Title: MAPK13 – Mitogen-activated protein kinase 13 in Bos taurus

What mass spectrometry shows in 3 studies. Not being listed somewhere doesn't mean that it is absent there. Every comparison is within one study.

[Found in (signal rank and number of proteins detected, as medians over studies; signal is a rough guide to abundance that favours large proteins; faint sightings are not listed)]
• submandibular gland	rank 960 of 3100 (1 study)
• rumen epithelium	rank 1200 of 3000 (1 study)
• kidney	rank 3400 of 5200 (1 study)